== Drosophila melanogaster Trs31, Trafficking protein particle complex subunit 5 ==

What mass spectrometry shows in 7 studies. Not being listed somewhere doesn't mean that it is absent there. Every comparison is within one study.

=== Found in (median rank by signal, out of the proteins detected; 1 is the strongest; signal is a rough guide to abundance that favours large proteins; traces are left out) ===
prepupa  no. 2200 of 6900 (1 study)
larva  no. 2400 of 5000 (1 study)
head  no. 2400 of 5100 (2 studies, 2400 to 2500)
S2R+ cells  no. 2400 of 4200 (1 study)

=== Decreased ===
P. entomophila infection (16 h) vs uninfected [dissected guts of adult female Drosophila melanogaster]: 2.1x (n=5)

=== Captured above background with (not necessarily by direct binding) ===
cytosolic V5-TurboID vs lacZ without TurboID [NeutrAvidin pull-downs of biotinylated proteins from fat body of Drosophila melanogaster larvae 6 h after wing imaginal disc ablation]: quantified only in cytosolic V5-TurboID (n=3)
cytosolic V5-TurboID vs lacZ without TurboID [NeutrAvidin pull-downs of biotinylated proteins from fat body of non-ablated Drosophila melanogaster larvae, sampled at the 0 h time point]: quantified only in cytosolic V5-TurboID (n=3)
anti-dCoREST pull-down vs IgG control [anti-dCoREST pull-downs from nuclear extracts of Drosophila melanogaster S2 cells]: 3.3x (n=4)